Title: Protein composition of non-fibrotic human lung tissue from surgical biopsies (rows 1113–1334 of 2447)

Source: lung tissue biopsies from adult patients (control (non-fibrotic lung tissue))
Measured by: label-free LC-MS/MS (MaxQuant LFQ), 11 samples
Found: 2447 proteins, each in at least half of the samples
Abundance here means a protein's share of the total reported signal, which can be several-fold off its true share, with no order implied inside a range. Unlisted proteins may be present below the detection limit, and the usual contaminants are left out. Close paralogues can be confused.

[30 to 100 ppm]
ABLIM1 [O14639]; ACADM [P11310]; ACE [P12821]; ACSF2 [Q96CM8]; ADAR [P55265]; AIMP1 [Q12904]; AKR1C1 [Q04828]; ALDH16A1 [Q8IZ83]; ANG [P03950]; ANP32B [Q92688]; AP2A1 [O95782]; APOBR [Q0VD83]; APOC2 [P02655]; ARHGEF1 [Q92888]; ARHGEF7 [Q14155]; ASPH [Q12797]; ASS1 [P00966].
ATP5ME [P56385]; ATP6V1E1 [P36543]; BAX [Q07812]; BCAP29 [Q9UHQ4]; C1orf198 [Q9H425]; C1QA [P02745]; C1QBP [Q07021]; C1R [P00736]; C6 [P13671]; C8B [P07358]; CALCRL [Q16602]; CALU [O43852]; CARHSP1 [Q9Y2V2]; CCAR2 [Q8N163]; CCS [O14618]; CD109 [Q6YHK3]; CD14 [P08571].
CD2AP [Q9Y5K6]; CD81 [P60033]; CFL2 [Q9Y281]; CGN [Q9P2M7]; CKM [P06732]; CLINT1 [Q14677]; CNPY2 [Q9Y2B0]; COL4A5 [P29400]; COL5A3 [P25940]; COPS4 [Q9BT78]; CORO7 [P57737]; COX7A2 [P14406]; CPA3 [P15088]; CPT2 [P23786]; CSDE1 [O75534]; CST3 [P01034]; CYB5R1 [Q9UHQ9].
CYBB [P04839]; CYBRD1 [Q53TN4]; CZIB [Q9NWV4]; DDX5 [P17844]; DHX15 [O43143]; DNAJB11 [Q9UBS4]; DPP3 [Q9NY33]; DYNC1LI2 [O43237]; DYSF [O75923]; EFTUD2 [Q15029]; EIF2S1 [P05198]; EIF4A2 [Q14240]; EIF4B [P23588]; ELAVL1 [Q15717]; EML1 [O00423]; ENSA [O43768]; ERGIC1 [Q969X5].
FH [P07954]; FUBP3 [Q96I24]; G3BP1 [Q13283]; GALM [Q96C23]; GART [P22102]; GCHFR [P30047]; GCLC [P48506]; GIGYF2 [Q6Y7W6]; GIMAP4 [Q9NUV9]; GLG1 [Q92896]; GMFG [O60234]; GMPPB [Q9Y5P6]; GNA11 [P29992]; GNA13 [Q14344]; GNAQ [P50148]; GNB4 [Q9HAV0]; GPRC5A [Q8NFJ5].
H2AC6/H2AC25/H2AC4 [Q93077]; HDAC1 [Q13547]; HEBP2 [Q9Y5Z4]; HIBADH [P31937]; HK3 [P52790]; HLA-DPB1 [P04440]; HMCN1 [Q96RW7]; HMGN4 [O00479]; HOPX [Q9BPY8]; HPR [P00739]; HPRT1 [P00492]; HSPA2 [P54652]; HSPH1 [Q92598]; HUWE1 [Q7Z6Z7]; IARS2 [Q9NSE4]; IDH3A [P50213]; IGKV2-30/IGKV2D-30 [P06310].
IGKV3-11 [P04433]; IMPA1 [P29218]; IMPDH2 [P12268]; ISOC2 [Q96AB3]; IST1 [P53990]; ITGAV [P06756]; ITIH3 [Q06033]; KGD4 [P82909]; LAMTOR1 [Q6IAA8]; LAMTOR5 [O43504]; LANCL1 [O43813]; LCN2 [P80188]; LETM1 [O95202]; LMOD1 [P29536]; LRRC59 [Q96AG4]; LUC7L2 [Q9Y383]; MAP1S [Q66K74].
MB [P02144]; MBNL1 [Q9NR56]; MRC2 [Q9UBG0]; MT-CO2 [P00403]; MYO1D [O94832]; MYO6 [Q9UM54]; NAGK [Q9UJ70]; NAP1L1 [P55209]; NHERF1 [O14745]; NIPSNAP2 [O75323]; NIT2 [Q9NQR4]; NOP58 [Q9Y2X3]; NT5E [P21589]; NUDT21 [O43809]; NUDT5 [Q9UKK9]; ORM1 [P02763]; OSTF1 [Q92882].
PCK2 [Q16822]; PCNP [Q8WW12]; PDCD4 [Q53EL6]; PDCD6 [O75340]; PDHA1 [P08559]; PLEKHO2 [Q8TD55]; PLPBP [O94903]; PODN [Q7Z5L7]; PODXL [O00592]; PPBP [P02775]; PPP1R7 [Q15435]; PPP2CA [P67775]; PREP [P48147]; PRKACA [P17612]; PSMB5 [P28074]; PSMB9 [P28065]; PSMC1 [P62191].
PSMD3 [O43242]; PSMD4 [P55036]; PSMD6 [Q15008]; PTGR1 [Q14914]; PTPN11 [Q06124]; PUF60 [Q9UHX1]; PYGL [P06737]; QARS1 [P47897]; QKI [Q96PU8]; RASIP1 [Q5U651]; RBBP7 [Q16576]; RBM14 [Q96PK6]; RBM3 [P98179]; RECQL [P46063]; RHOG [P84095]; RPL19 [P84098]; RPL28 [P46779].
RPL35 [P42766]; RPL36AL/RPL36A [Q969Q0]; RPL37A [P61513]; RPL9 [P32969]; RPS23 [P62266]; RPS26/RPS26P11 [P62854]; RPS28 [P62857]; SARS1 [P49591]; SCARB2 [Q14108]; SCFD1 [Q8WVM8]; SEC13 [P55735]; SEC22B [O75396]; SEC23A [Q15436]; SERPIND1 [P05546]; SF1 [Q15637]; SFXN3 [Q9BWM7]; SLC25A4 [P12235].
SMC1A [Q14683]; SNRNP70 [P08621]; SNRPN/SNRPB [P63162]; SNTB1 [Q13884]; SOD2 [P04179]; SPAG9 [O60271]; SPON1 [Q9HCB6]; SRSF5 [Q13243]; SSR4 [P51571]; STING1 [Q86WV6]; SULT1A4/SULT1A3 [P0DMN0]; SUN1 [O94901]; SYNPO [Q8N3V7]; TAPBP [O15533]; TARDBP [Q13148]; TBCB [Q99426]; TFRC [P02786].
THRAP3 [Q9Y2W1]; TIPRL [O75663]; TKFC [Q3LXA3]; TMED9 [Q9BVK6]; TMEM205 [Q6UW68]; TNS2 [Q63HR2]; TOR1AIP1 [Q5JTV8]; TRA2B [P62995]; TRIOBP [Q9H2D6]; TRIP6 [Q15654]; TTN [Q8WZ42]; TXNDC17 [Q9BRA2]; UQCRFS1/UQCRFS1P1 [P47985]; UQCRH [P07919]; VAMP3 [Q15836]; VAMP8 [Q9BV40]; VPS4A [Q9UN37].
YBX1 [P67809].